Crystallin, gamma S1 (crygs1), Danio rerio [E9QE97]

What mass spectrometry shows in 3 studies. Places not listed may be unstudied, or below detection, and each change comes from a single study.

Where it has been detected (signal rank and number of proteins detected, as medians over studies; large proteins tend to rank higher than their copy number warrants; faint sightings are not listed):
eye	no. 6 of 1700 (2 studies, 2 to 11)

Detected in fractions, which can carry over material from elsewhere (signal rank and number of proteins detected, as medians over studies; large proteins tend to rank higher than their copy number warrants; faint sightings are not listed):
lens, cortex	no. 1 of 1600 (1 study)
lens, nucleus	no. 2 of 1500 (1 study)